Title: Mus musculus Sodium channel regulatory subunit beta-4 (Scn4b) [Q7M729]

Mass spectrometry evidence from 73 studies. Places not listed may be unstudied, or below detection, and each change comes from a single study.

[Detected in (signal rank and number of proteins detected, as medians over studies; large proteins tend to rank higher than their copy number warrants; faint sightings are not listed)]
* cerebrospinal fluid; no. 400 of 1500 (4 studies, 290 to 490)
* gastrocnemius muscle; no. 920 of 4100 (3 studies, 770 to 1600)
* soleus muscle; no. 1100 of 4600 (4 studies, 490 to 2200)
* striatum; no. 1300 of 5700 (5 studies, 350 to 2100)
* skeletal muscle; no. 1000 of 3200 (12 studies, middle half 930 to 1800)
* quadriceps muscle; no. 1100 of 3700 (2 studies, 970 to 1300)
* urine; no. 860 of 2000 (1 study)
* tibialis anterior muscle; no. 1200 of 2800 (1 study)
* muscle-tendon junction; no. 1600 of 3400 (1 study)
* cortical thymic epithelial cells; no. 1600 of 2900 (1 study)
* diaphragm; no. 2300 of 6100 (1 study)
* cerebral cortex; no. 2800 of 6500 (6 studies, 1400 to 5200)
* prefrontal cortex; no. 3100 of 6400 (1 study)
* cerebellum; no. 3100 of 6400 (2 studies, 2300 to 3900)
* nucleus accumbens; no. 2900 of 5400 (1 study)
* cortex; no. 2600 of 4200 (1 study)
* muscle; no. 2400 of 3500 (1 study)
* brain; no. 3100 of 6000 (17 studies, middle half 2600 to 3600)
* thalamus; no. 4000 of 8800 (1 study)
* hippocampus; no. 4400 of 8400 (1 study)
* thymus; no. 4400 of 8000 (1 study)
* forebrain; no. 4500 of 7600 (1 study)
* dorsal root ganglion; no. 5000 of 7600 (2 studies, 3200 to 6800)

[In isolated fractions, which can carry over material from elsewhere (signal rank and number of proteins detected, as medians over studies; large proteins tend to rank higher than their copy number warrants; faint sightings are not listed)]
* striatum, synaptosomes; no. 300 of 7800 (1 study)
* brain, extracellular vesicles; no. 320 of 1300 (3 studies, 290 to 540)
* striatum synaptosomes, synaptosomes; no. 690 of 2500 (1 study)

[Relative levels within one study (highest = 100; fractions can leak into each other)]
* brain 100, kidney 14, liver 11
* dorsal spinal cord 100, dorsal root ganglion 32, sciatic nerve 27

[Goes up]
* 4 weeks vs 1 week of age, in brain of C57BL/6J mice: 12x (n=9)
* pexidartinib (PLX3397) microglia depletion vs untreated control, in cerebrospinal fluid of 3-month-old C57BL/6J mice: 1.6x (n=9)
* 18 months vs 10 weeks of age, in frontal cortex of wild-type mice: 2.6x (n=4)

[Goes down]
* A30P alpha-synuclein transgenic vs wild type, at 18 months of age, in cerebrospinal fluid of mice: 1.6x (n=6)
* 18 months vs 3 months of age, A30P transgenic, in cerebrospinal fluid of mice: 2.1x (n=6)
* spared nerve injury vs sham, 14 days after surgery, in L3-5 dorsal root ganglia of 4-week-old female mice: 1.6x (n=5)
* spared nerve injury vs sham surgery, 14 days after, in sciatic nerve of 4-week-old male mice: 1.5x (n=6)
* p300/CBP double knockout (day 3) vs wild type, in tibialis anterior skeletal muscle of adult mice: 1.5x (n=3)
* p300/CBP double knockout (day 5) vs wild type, in tibialis anterior skeletal muscle of adult mice: 2.6x (n=3)
* imiquimod with vehicle gel vs vehicle gel only, in back skin of adult mice: 1.6x (n=6)
* R6/2 vs non-carrier, both with astrocyte-targeted ZFP, in striatum of mice: quantified only in Astrocyte ZFP wild-type striatum (n=3)
* proximal tubule megalin deletion vs Cre-negative control, before cardiac arrest and CPR, in 24 h urine collections from adult LRP2(fl/fl);apoE-Cre mice: 3.4x (n=2)

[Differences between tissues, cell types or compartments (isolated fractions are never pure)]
* cTECs vs mTECs, in Mus musculus: 2.4x higher (n=3)
* dorsal spinal cord vs dorsal root ganglia, in Mus musculus: 3.1x higher (n=6)
* kidney vs brain, in Mus musculus: 7.4x lower (n=2)
* liver vs brain, in Mus musculus: 8.9x lower (n=2)